# GER10 (Germin-like protein), Glycine max

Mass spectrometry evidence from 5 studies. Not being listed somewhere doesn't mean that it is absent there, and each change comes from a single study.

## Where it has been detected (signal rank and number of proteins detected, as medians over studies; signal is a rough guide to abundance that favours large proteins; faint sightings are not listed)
leaf (Glycine max with Tetranychus urticae): rank 44 of 840 (1 study)
leaf: rank 290 of 1800 (4 studies, 35 to 580)
alternative protein food: rank 3000 of 4300 (1 study)